## UBE2L3 (E2 ubiquitin-conjugating enzyme), Macaca mulatta

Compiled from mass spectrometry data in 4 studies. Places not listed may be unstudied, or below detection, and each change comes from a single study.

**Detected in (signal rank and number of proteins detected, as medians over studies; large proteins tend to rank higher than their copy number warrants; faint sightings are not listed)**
- fallopian tube  no. 620 of 6400 (1 study)
- skin of back  no. 580 of 5300 (1 study)
- dorsolateral prefrontal cortex  no. 300 of 1100 (1 study)
- seminal plasma  no. 460 of 1600 (1 study)
- facial skin  no. 690 of 3400 (1 study)
- heart  no. 840 of 3300 (1 study)
- primary visual cortex  no. 560 of 1200 (1 study)
- entorhinal cortex  no. 780 of 1300 (1 study)

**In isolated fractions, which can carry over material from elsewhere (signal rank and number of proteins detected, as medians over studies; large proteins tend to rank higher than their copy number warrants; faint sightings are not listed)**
- prefrontal cortex, heat-stable fraction  no. 320 of 1200 (1 study)